## Proteins recovered from beef fat foodcrust after the first cooking event in a ceramic vessel

Beef fat (bovine adipose tissue, Bos taurus) was cooked with water in a replica low-fired ceramic pot, and the charred residue on the vessel wall was sampled after the first cooking event. Proteins were extracted and identified against the cattle reference proteome. Adipose tissue is mostly triglyceride, so its protein comes largely from the connective tissue, blood and cells within it.

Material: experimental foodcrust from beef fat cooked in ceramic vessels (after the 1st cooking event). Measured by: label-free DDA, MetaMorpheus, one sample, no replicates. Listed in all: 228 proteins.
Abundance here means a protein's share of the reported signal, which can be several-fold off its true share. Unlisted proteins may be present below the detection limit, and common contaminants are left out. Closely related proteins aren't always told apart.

| Rank | Gene | Name | Abundance (ppm) |
| --- | --- | --- | --- |
| 1 | COL1A1 | Collagen alpha-1(I) chain | 370000 |
| 2 | ALB | Albumin | 230000 |
| 3 | COL1A2 | Collagen alpha-2(I) chain | 85000 |
| 4 | HBB | Hemoglobin subunit beta | 50000 |
| 5 | HBA | Hemoglobin subunit alpha | 43000 |
| 6 | A0A3Q1M3L6 | Ig-like domain-containing protein | 9200 |
| 7 | A0A3Q1M1Z1 | Histone H4 | 8200 |
| 8 | A0A3Q1N3I9 | Ig-like domain-containing protein | 4500 |
| 9 | MB | Myoglobin | 3900 |
| 10 | LUM | Lumican | 3200 |
| 11 | SERPINA1 | Alpha-1-antiproteinase | 3100 |
| 12 | VIM | Vimentin | 2800 |
| 13 | TF | Serotransferrin | 2800 |
| 14 | COL3A1 | Collagen type III alpha 1 chain | 2700 |
| 15 | TTR | Transthyretin | 2300 |
| 16 | A0A3Q1MBN5 | Histone H2B | 2300 |
| 17 | TPM2 | Tropomyosin beta chain | 1300 |
| 18 | OGN | Mimecan | 1100 |
| 19 | LDHA | L-lactate dehydrogenase A chain | 1000 |
| 20 | ALDOA | Fructose-bisphosphate aldolase | 1000 |
| 21 | FABP4 | Fatty acid binding protein 4, adipocyte | 1000 |
| 22 | A2M | Alpha-2-macroglobulin | 1000 |
| 23 | TPM1 | Tropomyosin alpha-1 chain | 990 |
| 24 | PGAM2 | Phosphoglycerate mutase | 990 |
| 25 | C3 | Complement C3 | 920 |
| 26 | FABP5 | Fatty acid-binding protein 5 | 920 |
| 27 | APOA1 | Apolipoprotein A-I | 840 |
| 28 | A0A3Q1LUE9 | Ig-like domain-containing protein | 830 |
| 29 | TPI1 | Triosephosphate isomerase | 810 |
| 30 | G5E513 | Ig-like domain-containing protein | 770 |
| 31 | HPX | Hemopexin | 750 |
| 32 | DCN | Decorin | 740 |
| 33 | COL5A2 | Collagen type V alpha 2 chain | 730 |
| 34 | COL5A1 | Collagen type V alpha 1 chain | 710 |
| 35 | MIF | Macrophage migration inhibitory factor | 700 |
| 36 | MYL1 | Myosin light chain 1/3, skeletal muscle isoform | 660 |
| 37 | ENO3 | phosphopyruvate hydratase | 640 |
| 38 | CA3 | Carbonic anhydrase 3 | 610 |
| 39 | CKM | Creatine kinase M-type | 520 |
| 40 | GPI | Glucose-6-phosphate isomerase | 510 |
| 41 | Q2KIT0 | Protein HP-20 homolog | 490 |
| 42 | ANXA2 | Annexin A2 | 480 |
| 43 | HSPB1 | Heat shock protein beta-1 | 470 |
| 44 | COL6A3 | Collagen type VI alpha 3 chain | 420 |
| 45 | A0A3Q1LSF0 | Ig-like domain-containing protein | 410 |
| 46 | PGK1 | Phosphoglycerate kinase 1 | 390 |
| 47 | CKB | Creatine kinase B-type | 380 |
| 48 | ENO2 | phosphopyruvate hydratase | 350 |
| 49 | FASN | Fatty acid synthase | 320 |
| 50 | A1BG | Alpha-1B-glycoprotein | 310 |
| 51 | GAPDH | Glyceraldehyde-3-phosphate dehydrogenase | 280 |
| 52 | PEBP1 | Phosphatidylethanolamine-binding protein 1 | 270 |
| 53 | DBI | Acyl-CoA-binding protein | 260 |
| 54 | CYB5A | Cytochrome b5 | 260 |
| 55 | AOX1 | Aldehyde oxidase 1 | 250 |
| 56 | PFN1 | Profilin-1 | 240 |
| 57 | MYH7 | Myosin heavy chain 7 | 240 |
| 58 | TPM4 | Tropomyosin 4 | 240 |
| 59 | DPYSL2 | Dihydropyrimidinase like 2 | 220 |
| 60 | TKT | TKT protein | 210 |
| 61 | IDH1 | Isocitrate dehydrogenase | 210 |
| 62 | GSN | Gelsolin | 210 |
| 63 | CD36 | Platelet glycoprotein 4 | 200 |
| 64 | ESYT1 | Extended synaptotagmin 1 | 200 |
| 65 | EHD2 | EH-domain containing 2 | 200 |
| 66 | TAGLN | Transgelin | 200 |
| 67 | PGM1 | Phosphoglucomutase-1 | 200 |
| 68 | PNP | Purine nucleoside phosphorylase | 190 |
| 69 | GSTM1 | Glutathione S-transferase Mu 1 | 190 |
| 70 | DDT | D-dopachrome decarboxylase | 180 |
| 71 | AHCY | Adenosylhomocysteinase | 180 |
| 72 | ENO1 | phosphopyruvate hydratase | 180 |
| 73 | LGALS1 | Galectin-1 | 180 |
| 74 | PKM | Pyruvate kinase | 170 |
| 75 | MDH1 | Malate dehydrogenase | 170 |
| 76 | ARHGDIA | Rho GDP-dissociation inhibitor 1 | 160 |
| 77 | QPRT | Nicotinate-nucleotide pyrophosphorylase [carboxylating] | 160 |
| 78 | TXN | Thioredoxin | 160 |
| 79 | CAT | Catalase | 160 |
| 80 | PRDX2 | Peroxiredoxin-2 | 160 |
| 81 | PLIN4 | Perilipin 4 | 160 |
| 82 | H1-3 | Histone H1.3 | 160 |
| 83 | MYL11 | Myosin light chain 11 | 150 |
| 84 | PRDX1 | Peroxiredoxin-1 | 150 |
| 85 | FGA | Fibrinogen alpha chain | 140 |
| 86 | AHSG | Alpha-2-HS-glycoprotein | 130 |
| 87 | PYGM | Alpha-1,4 glucan phosphorylase | 130 |
| 88 | SERPINH1 | Serpin H1 | 130 |
| 89 | MYH9 | Myosin heavy chain 9 | 120 |
| 90 | RIDA | 2-iminobutanoate/2-iminopropanoate deaminase | 120 |
| 91 | LOC281806 | Glutathione S-transferase | 110 |
| 92 | SOD2 | Superoxide dismutase | 110 |
| 93 | KNG1 | Kininogen 1 | 110 |
| 94 | S100G | Protein S100-G | 110 |
| 95 | PRDX6 | Peroxiredoxin-6 | 110 |
| 96 | SERPINA3-4 | Serpin A3-4 | 100 |
| 97 | Q2KIU3 | Protein HP-25 homolog 2 | 96 |
| 98 | COL6A1 | Collagen type VI alpha 1 chain | 96 |
| 99 | FABP3 | Fatty acid-binding protein, heart | 94 |
| 100 | SERPIND1 | Serpin family D member 1 | 94 |
| 101 | S100A4 | Protein S100-A4 | 88 |
| 102 | LRG1 | Leucine rich alpha-2-glycoprotein 1 | 87 |
| 103 | PARK7 | Parkinson disease protein 7 homolog | 85 |
| 104 | FGB | Fibrinogen beta chain | 85 |
| 105 | Annexin | Annexin A1 | 83 |
| 106 | COL6A2 | Collagen type VI alpha 2 chain | 82 |
| 107 | EEF1D | Eukaryotic translation elongation factor 1 delta | 81 |
| 108 | RPLP2 | Large ribosomal subunit protein P2 | 81 |
| 109 | TLN1 | Talin 1 | 80 |
| 110 | IMPA1 | Inositol monophosphatase 1 | 78 |
| 111 | FN1 | Fibronectin | 77 |
| 112 | CDH13 | Cadherin 13 | 76 |
| 113 | DES | Desmin | 75 |
| 114 | MDH2 | Malate dehydrogenase, mitochondrial | 74 |
| 115 | GPD1 | Glycerol-3-phosphate dehydrogenase | 73 |
| 116 | F1MH40 | Ig-like domain-containing protein | 73 |
| 117 | PPIA | Peptidyl-prolyl cis-trans isomerase A | 73 |
| 118 | LCN2 | Lipocalin 2 | 71 |
| 119 | LCP1 | Lymphocyte cytosolic protein 1 | 71 |
| 120 | FKBP1A | Peptidyl-prolyl cis-trans isomerase FKBP1A | 71 |
| 121 | A0A3Q1LS03 | Hydroxyacyl-coenzyme A dehydrogenase, mitochondrial | 69 |
| 122 | P4HB | Protein disulfide-isomerase | 69 |
| 123 | MYL6B | Myosin light chain 6B | 64 |
| 124 | GOT1 | Aspartate aminotransferase, cytoplasmic | 64 |
| 125 | PGAM1 | Phosphoglycerate mutase 1 | 64 |
| 126 | SERPINF1 | Pigment epithelium-derived factor | 63 |
| 127 | PGD | 6-phosphogluconate dehydrogenase, decarboxylating | 62 |
| 128 | COTL1 | Coactosin-like protein | 62 |
| 129 | CP | Ceruloplasmin | 61 |
| 130 | CFB | C3/C5 convertase | 60 |
| 131 | TALDO1 | Transaldolase | 60 |
| 132 | FLNA | Filamin A | 60 |
| 133 | TNNC1 | Troponin C, slow skeletal and cardiac muscles | 59 |
| 134 | CYCS | Cytochrome c | 59 |
| 135 | ABHD14B | Putative protein-lysine deacylase ABHD14B | 58 |
| 136 | LMNA | Lamin A/C | 58 |
| 137 | SERPINB1 | Leukocyte elastase inhibitor | 57 |
| 138 | PSMB2 | Proteasome subunit beta type-2 | 56 |
| 139 | S100B | Protein S100-B | 56 |
| 140 | MSN | Moesin | 54 |
| 141 | ACSM1 | Acyl-CoA synthetase medium chain family member 1 | 54 |
| 142 | ACAT1 | Acetyl-CoA acetyltransferase, mitochondrial | 53 |
| 143 | TNNI2 | Troponin I2, fast skeletal type | 53 |
| 144 | HSP90AA1 | Heat shock protein HSP 90-alpha | 51 |
| 145 | MYH2 | Myosin heavy chain 2 | 50 |
| 146 | RGN | Regucalcin | 49 |
| 147 | CA2 | Carbonic anhydrase 2 | 49 |
| 148 | HSPA5 | Endoplasmic reticulum chaperone BiP | 48 |
| 149 | FSCN1 | Fascin | 48 |
| 150 | FAH | Fumarylacetoacetase | 48 |
| 151 | ECHDC1 | Ethylmalonyl-CoA decarboxylase 1 | 47 |
| 152 | MYL6 | Myosin light chain 6 | 46 |
| 153 | LOC512805 | Cystatin B (stefin B) | 45 |
| 154 | S100A9 | S100 calcium binding protein A9 | 45 |
| 155 | PSAP | Prosaposin | 44 |
| 156 | DPT | Dermatopontin | 44 |
| 157 | ALDH1A1 | Aldehyde dehydrogenase 1A1 | 44 |
| 158 | DNPEP | Aspartyl aminopeptidase | 43 |
| 159 | TAGLN2 | Transgelin-2 | 43 |
| 160 | GOT2 | Aspartate aminotransferase, mitochondrial | 42 |
| 161 | PSMB3 | Proteasome subunit beta type-3 | 42 |
| 162 | NAXE | NAD(P)H-hydrate epimerase | 42 |
| 163 | FBN1 | Fibrillin 1 | 41 |
| 164 | NID1 | NID1 protein | 41 |
| 165 | LAP3 | Cytosol aminopeptidase | 41 |
| 166 | COL15A1 | Collagen type XV alpha 1 chain | 40 |
| 167 | PEPD | Peptidase D | 40 |
| 168 | ITIH4 | Inter-alpha-trypsin inhibitor heavy chain 4 | 39 |
| 169 | PRELP | Proline and arginine rich end leucine rich repeat protein | 38 |
| 170 | ME1 | Malic enzyme | 38 |
| 171 | SERPING1 | Serpin family G member 1 | 38 |
| 172 | BLVRB | Flavin reductase (NADPH) | 37 |
| 173 | FMOD | Fibromodulin | 37 |
| 174 | IQGAP1 | IQ motif containing GTPase activating protein 1 | 37 |
| 175 | LAMA4 | Laminin subunit alpha 4 | 37 |
| 176 | CRYZ | Zeta-crystallin | 37 |
| 177 | S100A10 | Protein S100-A10 | 37 |
| 178 | POSTN | Periostin | 36 |
| 179 | ALDH2 | Aldehyde dehydrogenase, mitochondrial | 35 |
| 180 | COL5A3 | Collagen type V alpha 3 chain | 35 |
| 181 | TPM3 | Tropomyosin alpha-3 chain | 34 |
| 182 | ACO1 | Aconitase 1 | 34 |
| 183 | PPIB | Peptidyl-prolyl cis-trans isomerase B | 34 |
| 184 | XDH | Xanthine dehydrogenase/oxidase | 32 |
| 185 | LOC101905254 | Lactoylglutathione lyase | 32 |
| 186 | PSMA6 | Proteasome subunit alpha type-6 | 32 |
| 187 | SPTAN1 | Spectrin alpha, non-erythrocytic 1 | 32 |
| 188 | G6PD | Glucose-6-phosphate 1-dehydrogenase | 31 |
| 189 | NME2 | Nucleoside diphosphate kinase B | 31 |
| 190 | SERPINB6 | Serpin peptidase inhibitor, clade B (ovalbumin), member 6 | 30 |
| 191 | APOA4 | Apolipoprotein A4 | 30 |
| 192 | MYL12B | Myosin regulatory light chain 12B | 29 |
| 193 | WARS1 | Tryptophan--tRNA ligase, cytoplasmic | 29 |
| 194 | RBP4 | Plasma retinol-binding protein | 28 |
| 195 | Versican | Versican core protein | 27 |
| 196 | FAHD2A | Oxaloacetate tautomerase FAHD2A, mitochondrial | 23 |
| 197 | EFHD2 | EF-hand domain-containing protein D2 | 23 |
| 198 | DLD | Dihydrolipoyl dehydrogenase, mitochondrial | 23 |
| 199 | SELENBP1 | Methanethiol oxidase | 22 |
| 200 | COL4A1 | Collagen alpha-1(IV) chain | 21 |
| 201 | ERC2 | ELKS/RAB6-interacting/CAST family member 2 | 21 |
| 202 | PVALB | Parvalbumin alpha | 21 |
| 203 | NID2 | Nidogen 2 | 21 |
| 204 | FLNC | Filamin C | 20 |
| 205 | ATP5F1B | ATP synthase subunit beta | 20 |
| 206 | GDA | Guanine deaminase | 18 |
| 207 | MACF1 | Microtubule actin crosslinking factor 1 | 17 |
| 208 | HSD17B10 | 3-hydroxyacyl-CoA dehydrogenase type-2 | 17 |
| 209 | LAMB1 | Laminin subunit beta 1 | 17 |
| 210 | TINAGL1 | Tubulointerstitial nephritis antigen like 1 | 17 |
| 211 | ADA | Adenosine deaminase | 17 |
| 212 | NUTF2 | Nuclear transport factor 2 | 16 |
| 213 | ARPC4 | Actin-related protein 2/3 complex subunit 4 | 16 |
| 214 | BGN | Biglycan | 15 |
| 215 | PLEC | Plectin | 14 |
| 216 | PI16 | Peptidase inhibitor 16 | 14 |
| 217 | CS | Citrate synthase, mitochondrial | 14 |
| 218 | ISOC1 | Isochorismatase domain-containing protein 1 | 14 |
| 219 | F2 | Prothrombin | 13 |
| 220 | CLEC3B | C-type lectin domain family 3 member B | 12 |
| 221 | PDHB | Pyruvate dehydrogenase E1 component subunit beta | 12 |
| 222 | HSPA9 | Stress-70 protein, mitochondrial | 11 |
| 223 | A0A3Q1NI96 | Ig-like domain-containing protein | 11 |
| 224 | MACROH2A1 | Core histone macro-H2A | 7.7 |
| 225 | HNRNPA1 | Heterogeneous nuclear ribonucleoprotein A1 | 5.7 |
| 226 | MYL9 | Myosin light chain 9 | 4.7 |
| 227 | MYH11 | Myosin heavy chain 11 | 4.3 |
| 228 | ACTN3 | Actinin alpha 3 | 1.8 |

Type I collagen and serum albumin lead, followed by haemoglobin chains, immunoglobulins and other plasma proteins, reflecting the connective tissue and blood retained in butcher's fat. The adipocyte fatty acid-binding protein FABP4 and fatty acid synthase are present, while myoglobin, creatine kinase M and skeletal myosin light chain point to some attached muscle.